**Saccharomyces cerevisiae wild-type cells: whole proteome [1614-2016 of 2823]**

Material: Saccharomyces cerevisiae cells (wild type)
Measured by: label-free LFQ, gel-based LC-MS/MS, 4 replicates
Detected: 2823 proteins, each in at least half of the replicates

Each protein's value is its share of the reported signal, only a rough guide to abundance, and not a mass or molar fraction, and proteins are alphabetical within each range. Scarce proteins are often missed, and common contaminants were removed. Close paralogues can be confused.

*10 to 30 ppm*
{"gene": "AAT1", "description": "Aspartate aminotransferase, mitochondrial"}
{"gene": "ABD1", "description": "mRNA cap guanine-N(7) methyltransferase"}
{"gene": "ABZ1", "description": "Aminodeoxychorismate synthase"}
{"gene": "ACB1", "description": "Acyl-CoA-binding protein"}
{"gene": "ADD66", "description": "Proteasome assembly chaperone 2"}
{"gene": "AFG1", "description": "Protein AFG1"}
{"gene": "AIM24", "description": "Altered inheritance of mitochondria protein 24, mitochondrial"}
{"gene": "ALG1", "description": "Chitobiosyldiphosphodolichol beta-mannosyltransferase"}
{"gene": "ALG2", "description": "Alpha-1,3/1,6-mannosyltransferase ALG2"}
{"gene": "ALG5", "description": "Dolichyl-phosphate beta-glucosyltransferase"}
{"gene": "ANT1", "description": "Peroxisomal adenine nucleotide transporter 1"}
{"gene": "APA2", "description": "Diadenosine 5',5'''-P1,P4-tetraphosphate phosphorylase 2"}
{"gene": "APD1", "description": "Actin patches distal protein 1"}
{"gene": "APL6", "description": "AP-3 complex subunit beta"}
{"gene": "ARL1", "description": "ADP-ribosylation factor-like protein 1"}
{"gene": "ARP5", "description": "Actin-related protein 5"}
{"gene": "ARP9", "description": "Actin-like protein ARP9"}
{"gene": "ASA1", "description": "ASTRA-associated protein 1"}
{"gene": "ATP11", "description": "Protein ATP11, mitochondrial"}
{"gene": "ATP14", "description": "ATP synthase subunit H, mitochondrial"}
{"gene": "ATP16", "description": "ATP synthase subunit delta, mitochondrial"}
{"gene": "ATP18", "description": "ATP synthase subunit J, mitochondrial"}
{"gene": "BIM1", "description": "Protein BIM1"}
{"gene": "BNI5", "description": "Bud neck protein 5"}
{"gene": "BOI2", "description": "BEM1-interacting protein 2"}
{"gene": "BOS1", "description": "Protein transport protein BOS1"}
{"gene": "BRR2", "description": "Pre-mRNA-splicing helicase BRR2"}
{"gene": "BUD22", "description": "Bud site selection protein 22"}
{"gene": "BUD23", "description": "18S rRNA (guanine(1575)-N(7))-methyltransferase"}
{"gene": "CAB1", "description": "Pantothenate kinase CAB1"}
{"gene": "CAB2", "description": "Phosphopantothenate--cysteine ligase CAB2"}
{"gene": "CAB3", "description": "Coenzyme A biosynthesis protein 3"}
{"gene": "CAB5", "description": "Dephospho-CoA kinase CAB5"}
{"gene": "CBF1", "description": "Centromere-binding protein 1"}
{"gene": "CDC7", "description": "Cell division control protein 7"}
{"gene": "CGR1", "description": "rRNA-processing protein CGR1"}
{"gene": "CHS1", "description": "Chitin synthase 1"}
{"gene": "CKB1", "description": "Casein kinase II subunit beta"}
{"gene": "CLP1", "description": "mRNA cleavage and polyadenylation factor CLP1"}
{"gene": "CMP2", "description": "Serine/threonine-protein phosphatase 2B catalytic subunit A2"}
{"gene": "COG3", "description": "Conserved oligomeric Golgi complex subunit 3"}
{"gene": "COG4", "description": "Conserved oligomeric Golgi complex subunit 4"}
{"gene": "COG6", "description": "Conserved oligomeric Golgi complex subunit 6"}
{"gene": "COG8", "description": "Conserved oligomeric Golgi complex subunit 8"}
{"gene": "COQ11", "description": "MIOREX complex component 2"}
{"gene": "COX6", "description": "Cytochrome c oxidase subunit 6, mitochondrial"}
{"gene": "CST6", "description": "ATF/CREB activator 2"}
{"gene": "CTR1", "description": "Copper transport protein CTR1"}
{"gene": "CYC1", "description": "Cytochrome c isoform 1"}
{"gene": "DAP1", "description": "Damage response protein 1"}
{"gene": "DBP7", "description": "ATP-dependent RNA helicase DBP7"}
{"gene": "DBP8", "description": "ATP-dependent RNA helicase DBP8"}
{"gene": "DCP1", "description": "mRNA-decapping enzyme subunit 1"}
{"gene": "DCS2", "description": "Inactive diphosphatase DCS2"}
{"gene": "DEG1", "description": "tRNA pseudouridine(38/39) synthase"}
{"gene": "DET1", "description": "Broad-range acid phosphatase DET1"}
{"gene": "DFR1", "description": "Dihydrofolate reductase"}
{"gene": "DID4", "description": "DOA4-independent degradation protein 4"}
{"gene": "DNF2", "description": "Phospholipid-transporting ATPase DNF2"}
{"gene": "DOT5", "description": "Peroxiredoxin DOT5"}
{"gene": "DPH6", "description": "Diphthine--ammonia ligase"}
{"gene": "DSL1", "description": "Protein transport protein DSL1"}
{"gene": "DUO1", "description": "DASH complex subunit DUO1"}
{"gene": "DYN2", "description": "Dynein light chain 1, cytoplasmic"}
{"gene": "ECM15", "description": "UPF0045 protein ECM15"}
{"gene": "ECM25", "description": "Protein ECM25"}
{"gene": "ECT1", "description": "Ethanolamine-phosphate cytidylyltransferase"}
{"gene": "EFG1", "description": "rRNA-processing protein EFG1"}
{"gene": "EFR3", "description": "Protein EFR3"}
{"gene": "ELF1", "description": "Transcription elongation factor 1"}
{"gene": "ELP4", "description": "Elongator complex protein 4"}
{"gene": "ENT2", "description": "Epsin-2"}
{"gene": "ERG7", "description": "Lanosterol synthase ERG7"}
{"gene": "ESF1", "description": "Pre-rRNA-processing protein ESF1"}
{"gene": "ESF2", "description": "Pre-rRNA-processing protein ESF2"}
{"gene": "EXP1", "description": "ER export of PMA1 protein 1"}
{"gene": "FCY2", "description": "Purine-cytosine permease FCY2"}
{"gene": "FMP27", "description": "Protein FMP27, mitochondrial"}
{"gene": "FPR3", "description": "Peptidyl-prolyl cis-trans isomerase"}
{"gene": "FSH3", "description": "Family of serine hydrolases 3"}
{"gene": "GAA1", "description": "GPI transamidase component GAA1"}
{"gene": "GAL11", "description": "Mediator of RNA polymerase II transcription subunit 15"}
{"gene": "GAS3", "description": "Probable 1,3-beta-glucanosyltransferase GAS3"}
{"gene": "GCD14", "description": "tRNA (adenine(58)-N(1))-methyltransferase catalytic subunit TRM61"}
{"gene": "GET1", "description": "Golgi to ER traffic protein 1"}
{"gene": "GGA1", "description": "ADP-ribosylation factor-binding protein GGA1"}
{"gene": "GGC1", "description": "Mitochondrial GTP/GDP carrier protein 1"}
{"gene": "GIP3", "description": "GLC7-interacting protein 3"}
{"gene": "GLC3", "description": "1,4-alpha-glucan-branching enzyme"}
{"gene": "GLC8", "description": "Protein GLC8"}
{"gene": "GNT1", "description": "Glucose N-acetyltransferase 1"}
{"gene": "GOR1", "description": "Glyoxylate reductase 1"}
{"gene": "GPI16", "description": "GPI transamidase component GPI16"}
{"gene": "GPI17", "description": "GPI transamidase component GPI17"}
{"gene": "GPM3", "description": "Phosphoglycerate mutase 3"}
{"gene": "GRH1", "description": "GRASP65 homolog protein 1"}
{"gene": "GRX4", "description": "Monothiol glutaredoxin-4"}
{"gene": "GRX7", "description": "Monothiol glutaredoxin-7"}
{"gene": "GRX8", "description": "Glutaredoxin-8"}
{"gene": "GSY1", "description": "Glycogen [starch] synthase isoform 1"}
{"gene": "GTB1", "description": "Glucosidase 2 subunit beta"}
{"gene": "GTT3", "description": "Glutathione transferase 3"}
{"gene": "HAT1", "description": "Histone acetyltransferase type B catalytic subunit"}
{"gene": "HDA1", "description": "Histone deacetylase HDA1"}
{"gene": "HEM4", "description": "Uroporphyrinogen-III synthase"}
{"gene": "HIF1", "description": "HAT1-interacting factor 1"}
{"gene": "HMG2", "description": "3-hydroxy-3-methylglutaryl-coenzyme A reductase 2"}
{"gene": "HOS3", "description": "Histone deacetylase HOS3"}
{"gene": "HPA3", "description": "D-amino-acid N-acetyltransferase HPA3"}
{"gene": "HPM1", "description": "Histidine protein methyltransferase 1"}
{"gene": "HRB1", "description": "Serine/arginine (SR)-type shuttling mRNA binding protein HRB1"}
{"gene": "HRR25", "description": "Casein kinase I homolog HRR25"}
{"gene": "HSE1", "description": "Class E vacuolar protein-sorting machinery protein HSE1"}
{"gene": "HXT6/HXT7", "description": "High-affinity hexose transporter HXT6"}
{"gene": "IES5", "description": "Ino eighty subunit 5"}
{"gene": "IKI1", "description": "Elongator complex protein 5"}
{"gene": "IML2", "description": "Inclusion body clearance protein IML2"}
{"gene": "IOC3", "description": "ISWI one complex protein 3"}
{"gene": "IRR1", "description": "Cohesin subunit SCC3"}
{"gene": "KAE1", "description": "tRNA N6-adenosine threonylcarbamoyltransferase"}
{"gene": "KAP120", "description": "Importin beta-like protein KAP120"}
{"gene": "KCS1", "description": "Inositol hexakisphosphate kinase 1"}
{"gene": "KRE6", "description": "Beta-glucan synthesis-associated protein KRE6"}
{"gene": "KRI1", "description": "Protein KRI1"}
{"gene": "KTR6", "description": "Mannosyltransferase KTR6"}
{"gene": "LAA1", "description": "AP-1 accessory protein LAA1"}
{"gene": "LNP1", "description": "Endoplasmic reticulum junction formation protein lunapark"}
{"gene": "LOA1", "description": "Lysophosphatidic acid:oleoyl-CoA acyltransferase 1"}
{"gene": "LSB5", "description": "LAS seventeen-binding protein 5"}
{"gene": "LSM1", "description": "LSM1-LSM7 complex subunit LSM1"}
{"gene": "MAD1", "description": "Spindle assembly checkpoint component MAD1"}
{"gene": "MAK16", "description": "Protein MAK16"}
{"gene": "MAM33", "description": "Mitochondrial acidic protein MAM33"}
{"gene": "MCM2", "description": "DNA replication licensing factor MCM2"}
{"gene": "MCM5", "description": "Minichromosome maintenance protein 5"}
{"gene": "MCY1", "description": "Putative mitochondrial cysteine synthase"}
{"gene": "MDE1", "description": "Methylthioribulose-1-phosphate dehydratase"}
{"gene": "MDG1", "description": "Signal transduction protein MDG1"}
{"gene": "MDH2", "description": "Malate dehydrogenase, cytoplasmic"}
{"gene": "MDL2", "description": "ATP-dependent permease MDL2, mitochondrial"}
{"gene": "MGR1", "description": "Mitochondrial inner membrane i-AAA protease supercomplex subunit MGR1"}
{"gene": "MIC19", "description": "MICOS complex subunit MIC19"}
{"gene": "MLC2", "description": "Myosin light chain 2"}
{"gene": "MMS2", "description": "Ubiquitin-conjugating enzyme variant MMS2"}
{"gene": "MNP1", "description": "Large ribosomal subunit protein bL12m"}
{"gene": "MNS1", "description": "Endoplasmic reticulum mannosyl-oligosaccharide 1,2-alpha-mannosidase"}
{"gene": "MON2", "description": "Protein MON2"}
{"gene": "MOT1", "description": "TATA-binding protein-associated factor MOT1"}
{"gene": "MOT2", "description": "General negative regulator of transcription subunit 4"}
{"gene": "MPC1", "description": "Mitochondrial pyruvate carrier 1"}
{"gene": "MRP13", "description": "Small ribosomal subunit protein mS27"}
{"gene": "MRP21", "description": "Small ribosomal subunit protein bS21m"}
{"gene": "MRP4", "description": "Small ribosomal subunit protein uS2m"}
{"gene": "MRP7", "description": "Large ribosomal subunit protein bL27m"}
{"gene": "MRPL1", "description": "Large ribosomal subunit protein uL1m"}
{"gene": "MRPL10", "description": "Large ribosomal subunit protein uL15m"}
{"gene": "MRPL13", "description": "Large ribosomal subunit protein mL50"}
{"gene": "MRPL17", "description": "Large ribosomal subunit protein mL46"}
{"gene": "MRPL35", "description": "Large ribosomal subunit protein mL38"}
{"gene": "MRPL49", "description": "Large ribosomal subunit protein bL21m"}
{"gene": "MRPS16", "description": "Small ribosomal subunit protein bS16m"}
{"gene": "MRPS35", "description": "Small ribosomal subunit protein mS45"}
{"gene": "MRPS5", "description": "Small ribosomal subunit protein uS5m"}
{"gene": "MRPS8", "description": "Small ribosomal subunit protein uS8m"}
{"gene": "MRPS9", "description": "Small ribosomal subunit protein uS9m"}
{"gene": "MSH6", "description": "DNA mismatch repair protein MSH6"}
{"gene": "MSL5", "description": "Branchpoint-bridging protein"}
{"gene": "MVP1", "description": "Sorting nexin MVP1"}
{"gene": "MYO3", "description": "Myosin-3"}
{"gene": "MYO4", "description": "Myosin-4"}
{"gene": "NAB6", "description": "RNA-binding protein NAB6"}
{"gene": "NAM9", "description": "Small ribosomal subunit protein uS4m"}
{"gene": "NAS2", "description": "Probable 26S proteasome regulatory subunit p27"}
{"gene": "NBA1", "description": "Protein NBA1"}
{"gene": "NBR9", "description": "Endonuclease NBR9"}
{"gene": "NCB2", "description": "Negative cofactor 2 complex subunit beta"}
{"gene": "NCR1", "description": "NPC intracellular sterol transporter 1-related protein 1"}
{"gene": "NHP6A", "description": "Non-histone chromosomal protein 6A"}
{"gene": "NMA1", "description": "Nicotinamide/nicotinic acid mononucleotide adenylyltransferase 1"}
{"gene": "NNR2", "description": "ATP-dependent (S)-NAD(P)H-hydrate dehydratase"}
{"gene": "NPL6", "description": "Chromatin structure-remodeling complex subunit RSC7"}
{"gene": "NRK1", "description": "Nicotinamide riboside kinase"}
{"gene": "NSA1", "description": "Ribosome biogenesis protein NSA1"}
{"gene": "NSG1", "description": "Protein NSG1"}
{"gene": "NTA1", "description": "Protein N-terminal amidase"}
{"gene": "NUC1", "description": "Mitochondrial nuclease"}
{"gene": "NUP170", "description": "Nucleoporin NUP170"}
{"gene": "NUP49", "description": "Nucleoporin NUP49/NSP49"}
{"gene": "NUP53", "description": "Nucleoporin NUP53"}
{"gene": "NYV1", "description": "Vacuolar v-SNARE NYV1"}
{"gene": "ODC2", "description": "Mitochondrial 2-oxodicarboxylate carrier 2"}
{"gene": "OPI10", "description": "Protein OPI10"}
{"gene": "OSH2", "description": "Oxysterol-binding protein homolog 2"}
{"gene": "OST3", "description": "Dolichyl-diphosphooligosaccharide--protein glycosyltransferase subunit 3"}
{"gene": "OST5", "description": "Dolichyl-diphosphooligosaccharide--protein glycosyltransferase subunit OST5"}
{"gene": "OTU2", "description": "OTU domain-containing protein 2"}
{"gene": "PAM18", "description": "Mitochondrial import inner membrane translocase subunit TIM14"}
{"gene": "PAN3", "description": "PAN2-PAN3 deadenylation complex subunit PAN3"}
{"gene": "PBA1", "description": "Proteasome chaperone 1"}
{"gene": "PBS2", "description": "MAP kinase kinase PBS2"}
{"gene": "PCC1", "description": "EKC/KEOPS complex subunit PCC1"}
{"gene": "PCF11", "description": "Protein PCF11"}
{"gene": "PEP3", "description": "Vacuolar membrane protein PEP3"}
{"gene": "PEX11", "description": "Peroxisomal membrane protein PMP27"}
{"gene": "PEX14", "description": "Peroxisomal membrane protein PEX14"}
{"gene": "PEX19", "description": "Peroxisomal membrane protein import receptor PEX19"}
{"gene": "PEX30", "description": "Peroxisomal membrane protein PEX30"}
{"gene": "PGA2", "description": "Processing of GAS1 and ALP protein 2"}
{"gene": "PGC1", "description": "Phosphatidylglycerol phospholipase C"}
{"gene": "PHO2", "description": "Regulatory protein PHO2"}
{"gene": "PHO8", "description": "Repressible alkaline phosphatase"}
{"gene": "PHO90", "description": "Low-affinity phosphate transporter PHO90"}
{"gene": "PHS1", "description": "Very-long-chain (3R)-3-hydroxyacyl-CoA dehydratase PHS1"}
{"gene": "PIB2", "description": "Glutamine sensor PIB2"}
{"gene": "PIK1", "description": "Phosphatidylinositol 4-kinase PIK1"}
{"gene": "PIN3", "description": "[PSI+] inducibility protein 3"}
{"gene": "PIN4", "description": "RNA-binding protein PIN4"}
{"gene": "PNG1", "description": "Peptide-N(4)-(N-acetyl-beta-glucosaminyl)asparagine amidase"}
{"gene": "PNP1", "description": "Purine nucleoside phosphorylase"}
{"gene": "POL1", "description": "DNA polymerase alpha catalytic subunit A"}
{"gene": "POL3", "description": "DNA polymerase delta catalytic subunit"}
{"gene": "POP1", "description": "Ribonucleases P/MRP protein subunit POP1"}
{"gene": "POS5", "description": "NADH kinase POS5, mitochondrial"}
{"gene": "PPA2", "description": "Inorganic pyrophosphatase, mitochondrial"}
{"gene": "PPN2", "description": "Zinc-dependent endopolyphosphatase"}
{"gene": "PRP19", "description": "Pre-mRNA-processing factor 19"}
{"gene": "PSP1", "description": "Protein PSP1"}
{"gene": "PTA1", "description": "Pre-tRNA-processing protein PTA1"}
{"gene": "PTC5", "description": "[Pyruvate dehydrogenase [acetyl-transferring]]-phosphatase 1, mitochondrial"}
{"gene": "PTK2", "description": "Serine/threonine-protein kinase PTK2/STK2"}
{"gene": "PTM1", "description": "Membrane protein PTM1"}
{"gene": "PUF3", "description": "mRNA-binding protein PUF3"}
{"gene": "QCR7", "description": "Cytochrome b-c1 complex subunit 7, mitochondrial"}
{"gene": "RAD3", "description": "General transcription and DNA repair factor IIH helicase subunit XPD/RAD3"}
{"gene": "RAM2", "description": "Protein farnesyltransferase/geranylgeranyltransferase type-1 subunit alpha"}
{"gene": "RCM1", "description": "25S rRNA (cytosine(2278)-C(5))-methyltransferase"}
{"gene": "RCO1", "description": "Transcriptional regulatory protein RCO1"}
{"gene": "RCY1", "description": "Recyclin-1"}
{"gene": "RDI1", "description": "Rho GDP-dissociation inhibitor"}
{"gene": "RDL2", "description": "Thiosulfate sulfurtransferase RDL2, mitochondrial"}
{"gene": "RFA3", "description": "Replication factor A protein 3"}
{"gene": "RFC1", "description": "Replication factor C subunit 1"}
{"gene": "RFC3", "description": "Replication factor C subunit 3"}
{"gene": "RGD2", "description": "Rho-GTPase-activating protein RGD2"}
{"gene": "RGR1", "description": "Mediator of RNA polymerase II transcription subunit 14"}
{"gene": "RIB1", "description": "GTP cyclohydrolase-2"}
{"gene": "RIM11", "description": "Serine/threonine-protein kinase RIM11/MSD1"}
{"gene": "RKM4", "description": "Ribosomal lysine N-methyltransferase 4"}
{"gene": "RNH70", "description": "RNA exonuclease 1"}
{"gene": "RNQ1", "description": "[PIN+] prion protein RNQ1"}
{"gene": "ROK1", "description": "ATP-dependent RNA helicase ROK1"}
{"gene": "ROY1", "description": "Non-SCF-type F-box protein ROY1"}
{"gene": "RPB3", "description": "DNA-directed RNA polymerase II subunit RPB3"}
{"gene": "RPB7", "description": "DNA-directed RNA polymerase II subunit RPB7"}
{"gene": "RPC19", "description": "DNA-directed RNA polymerases I and III subunit RPAC2"}
{"gene": "RPC31", "description": "DNA-directed RNA polymerase III subunit RPC7"}
{"gene": "RPC37", "description": "DNA-directed RNA polymerase III subunit RPC5"}
{"gene": "RPF1", "description": "Ribosome production factor 1"}
{"gene": "RPP1", "description": "Ribonuclease P/MRP protein subunit RPP1"}
{"gene": "RQC1", "description": "Ribosome quality control complex subunit 1"}
{"gene": "RRD2", "description": "Serine/threonine-protein phosphatase 2A activator 2"}
{"gene": "RRP14", "description": "Ribosomal RNA-processing protein 14"}
{"gene": "RRP17", "description": "Ribosomal RNA-processing protein 17"}
{"gene": "RRP3", "description": "ATP-dependent rRNA helicase RRP3"}
{"gene": "RRP4", "description": "Exosome complex component RRP4"}
{"gene": "RRP46", "description": "Exosome complex component RRP46"}
{"gene": "RRP8", "description": "25S rRNA (adenine(645)-N(1))-methyltransferase"}
{"gene": "RSC2", "description": "Chromatin structure-remodeling complex subunit RSC2"}
{"gene": "RSC6", "description": "Chromatin structure-remodeling complex protein RSC6"}
{"gene": "RSM19", "description": "Small ribosomal subunit protein uS19m"}
{"gene": "RSM28", "description": "Small ribosomal subunit protein mS46"}
{"gene": "RTC1", "description": "Restriction of telomere capping protein 1"}
{"gene": "RTT103", "description": "Regulator of Ty1 transposition protein 103"}
{"gene": "RTT106", "description": "Histone chaperone RTT106"}
{"gene": "SAP155", "description": "SIT4-associating protein SAP155"}
{"gene": "SAP185", "description": "SIT4-associating protein SAP185"}
{"gene": "SCD6", "description": "Protein SCD6"}
{"gene": "SCT1", "description": "Glycerol-3-phosphate O-acyltransferase 1"}
{"gene": "SCW10", "description": "Probable family 17 glucosidase SCW10"}
{"gene": "SDH2", "description": "Succinate dehydrogenase [ubiquinone] iron-sulfur subunit, mitochondrial"}
{"gene": "SDS23", "description": "Protein SDS23"}
{"gene": "SDS24", "description": "Protein SDS24"}
{"gene": "SEC1", "description": "Protein transport protein SEC1"}
{"gene": "SEC12", "description": "Guanine nucleotide-exchange factor SEC12"}
{"gene": "SEC2", "description": "Rab guanine nucleotide exchange factor SEC2"}
{"gene": "SEC39", "description": "Protein transport protein SEC39"}
{"gene": "SEC72", "description": "Translocation protein SEC72"}
{"gene": "SEM1", "description": "26S proteasome complex subunit SEM1"}
{"gene": "SGD1", "description": "Suppressor of glycerol defect protein 1"}
{"gene": "SGT1", "description": "Protein SGT1"}
{"gene": "SGV1", "description": "Serine/threonine-protein kinase BUR1"}
{"gene": "SIF2", "description": "SIR4-interacting protein SIF2"}
{"gene": "SIL1", "description": "Nucleotide exchange factor SIL1"}
{"gene": "SIM1", "description": "Probable secreted beta-glucosidase SIM1"}
{"gene": "SIT4", "description": "Serine/threonine-protein phosphatase PP1-1"}
{"gene": "SKY1", "description": "Serine/threonine-protein kinase SKY1"}
{"gene": "SLK19", "description": "Kinetochore protein SLK19"}
{"gene": "SLT2", "description": "Mitogen-activated protein kinase SLT2/MPK1"}
{"gene": "SMD1", "description": "Small nuclear ribonucleoprotein Sm D1"}
{"gene": "SMD2", "description": "Small nuclear ribonucleoprotein Sm D2"}
{"gene": "SMY2", "description": "Protein SMY2"}
{"gene": "SNL1", "description": "HSP70 co-chaperone SNL1"}
{"gene": "SNQ2", "description": "Protein SNQ2"}
{"gene": "SNU114", "description": "Pre-mRNA-splicing factor SNU114"}
{"gene": "SOF1", "description": "Protein SOF1"}
{"gene": "SPC1", "description": "Signal peptidase complex subunit 1"}
{"gene": "SPC2", "description": "Signal peptidase complex subunit 2"}
{"gene": "SRB2", "description": "Mediator of RNA polymerase II transcription subunit 20"}
{"gene": "SRB4", "description": "Mediator of RNA polymerase II transcription subunit 17"}
{"gene": "SSA3", "description": "Heat shock protein SSA3"}
{"gene": "SSM4", "description": "ERAD-associated E3 ubiquitin-protein ligase DOA10"}
{"gene": "SSP120", "description": "Protein SSP120"}
{"gene": "SSQ1", "description": "Iron-sulfur cluster biogenesis chaperone, mitochondrial"}
{"gene": "SST2", "description": "Protein SST2"}
{"gene": "STB3", "description": "Protein STB3"}
{"gene": "STE2", "description": "Pheromone alpha factor receptor"}
{"gene": "STE20", "description": "Serine/threonine-protein kinase STE20"}
{"gene": "STT3", "description": "Dolichyl-diphosphooligosaccharide--protein glycosyltransferase subunit STT3"}
{"gene": "STU2", "description": "Protein STU2"}
{"gene": "SUB1", "description": "RNA polymerase II transcriptional coactivator SUB1"}
{"gene": "SUM1", "description": "Suppressor of mar1-1 protein"}
{"gene": "SUR7", "description": "Protein SUR7"}
{"gene": "SWH1", "description": "Oxysterol-binding protein homolog 1"}
{"gene": "SWI3", "description": "SWI/SNF complex subunit SWI3"}
{"gene": "TAF10", "description": "SAGA complex/transcription factor TFIID complex subunit TAF10"}
{"gene": "TAF4", "description": "Transcription initiation factor TFIID subunit 4"}
{"gene": "TCD1", "description": "tRNA threonylcarbamoyladenosine dehydratase 1"}
{"gene": "TED1", "description": "Protein TED1"}
{"gene": "TFC1", "description": "Transcription factor tau 95 kDa subunit"}
{"gene": "THI80", "description": "Thiamine pyrophosphokinase"}
{"gene": "TIM10", "description": "Mitochondrial import inner membrane translocase subunit TIM10"}
{"gene": "TIM13", "description": "Mitochondrial import inner membrane translocase subunit TIM13"}
{"gene": "TIM17", "description": "Mitochondrial import inner membrane translocase subunit TIM17"}
{"gene": "TIM54", "description": "Mitochondrial import inner membrane translocase subunit TIM54"}
{"gene": "TIP20", "description": "Protein transport protein TIP20"}
{"gene": "TMA17", "description": "Translation machinery-associated protein 17"}
{"gene": "TOP1", "description": "DNA topoisomerase 1"}
{"gene": "TOS1", "description": "Probable circularly permuted 1,3-beta-glucanase TOS1"}
{"gene": "TPK3", "description": "cAMP-dependent protein kinase type 3"}
{"gene": "TPM2", "description": "Tropomyosin-2"}
{"gene": "TRP1", "description": "N-(5'-phosphoribosyl)anthranilate isomerase"}
{"gene": "TVP23", "description": "Golgi apparatus membrane protein TVP23"}
{"gene": "TWF1", "description": "Twinfilin-1"}
{"gene": "TY2B-DR2/TY2B-GR2/TY2B-F/…", "description": "Transposon Ty2-DR2 Gag-Pol polyprotein"}
{"gene": "TYW3", "description": "tRNA wybutosine-synthesizing protein 3"}
{"gene": "UBA4", "description": "Adenylyltransferase and sulfurtransferase UBA4"}
{"gene": "UBP1", "description": "Ubiquitin carboxyl-terminal hydrolase 1"}
{"gene": "UBP10", "description": "Ubiquitin carboxyl-terminal hydrolase 10"}
{"gene": "UBP14", "description": "Ubiquitin carboxyl-terminal hydrolase 14"}
{"gene": "UFD1", "description": "Ubiquitin fusion degradation protein 1"}
{"gene": "UGA2", "description": "Succinate-semialdehyde dehydrogenase [NADP(+)]"}
{"gene": "UNG1", "description": "Uracil-DNA glycosylase"}
{"gene": "URH1", "description": "Uridine nucleosidase"}
{"gene": "UTP14", "description": "U3 small nucleolar RNA-associated protein 14"}
{"gene": "UTP5", "description": "U3 small nucleolar RNA-associated protein 5"}
{"gene": "UTR1", "description": "NAD(+) kinase"}
{"gene": "VBA4", "description": "Vacuolar basic amino acid transporter 4"}
{"gene": "VOA1", "description": "V0 assembly protein 1"}
{"gene": "VPS21", "description": "Vacuolar protein sorting-associated protein 21"}
{"gene": "VPS24", "description": "Vacuolar protein-sorting-associated protein 24"}
{"gene": "VPS35", "description": "Vacuolar protein sorting-associated protein 35"}
{"gene": "VPS5", "description": "Vacuolar protein sorting-associated protein 5"}
{"gene": "VRP1", "description": "Verprolin"}
{"gene": "VTA1", "description": "Vacuolar protein sorting-associated protein VTA1"}
{"gene": "VTC5", "description": "Vacuole transporter chaperone complex subunit 5"}
{"gene": "VTI1", "description": "t-SNARE VTI1"}
{"gene": "WHI2", "description": "Growth regulation protein"}
{"gene": "WHI3", "description": "Protein WHI3"}
{"gene": "XKS1", "description": "Xylulose kinase"}
{"gene": "YCK1", "description": "Casein kinase I homolog 1"}
{"gene": "YCK2", "description": "Casein kinase I homolog 2"}
{"gene": "YCR090C", "description": "UPF0587 protein YCR090C"}
{"gene": "YDR476C", "description": "Uncharacterized protein YDR476C"}
{"gene": "YER010C", "description": "4-hydroxy-4-methyl-2-oxoglutarate aldolase"}
{"gene": "YFR016C", "description": "Uncharacterized protein YFR016C"}
{"gene": "YGR026W", "description": "Uncharacterized membrane protein YGR026W"}
{"gene": "YGR117C", "description": "Uncharacterized protein YGR117C"}
{"gene": "YGR250C", "description": "Uncharacterized RNA-binding protein YGR250C"}
{"gene": "YIL108W", "description": "Putative zinc metalloproteinase YIL108W"}
{"gene": "YJR142W", "description": "Uncharacterized protein YJR142W"}
{"gene": "YKL063C", "description": "Uncharacterized protein YKL063C"}
{"gene": "YKL069W", "description": "Free methionine-R-sulfoxide reductase"}
{"gene": "YKR070W", "description": "Mitochondrial hydrolase YKR070W"}
{"gene": "YLR225C", "description": "Uncharacterized SVF1-like protein YLR225C"}
{"gene": "YLR287C", "description": "Uncharacterized protein YLR287C"}
{"gene": "YML082W", "description": "Putative cystathionine gamma-synthase YML082W"}
{"gene": "YML131W", "description": "Uncharacterized membrane protein YML131W"}
{"gene": "YMR196W", "description": "Uncharacterized protein YMR196W"}
{"gene": "YMR209C", "description": "Uncharacterized protein YMR209C"}
{"gene": "YNL040W", "description": "Putative alanyl-tRNA editing protein alaX"}
{"gene": "YOR238W", "description": "Uncharacterized protein YOR238W"}
{"gene": "YPK1", "description": "Serine/threonine-protein kinase YPK1"}
{"gene": "YPL067C", "description": "Uncharacterized protein YPL067C"}
{"gene": "YPL245W", "description": "Uncharacterized protein YPL245W"}
{"gene": "YPP1", "description": "Cargo-transport protein YPP1"}
{"gene": "YPR114W", "description": "Uncharacterized TLC domain-containing protein YPR114W"}
{"gene": "YPR147C", "description": "Lipid droplet-associated triacylglycerol lipase"}
{"gene": "YPT32", "description": "GTP-binding protein YPT32/YPT11"}
{"gene": "YRB30", "description": "Ran-specific GTPase-activating protein 30"}
{"gene": "YSY6", "description": "Protein YSY6"}
{"gene": "YTA7", "description": "ATPase histone chaperone YTA7"}
{"gene": "YUH1", "description": "Ubiquitin carboxyl-terminal hydrolase YUH1"}
{"gene": "ZNG1", "description": "Zinc-regulated GTPase metalloprotein activator 1"}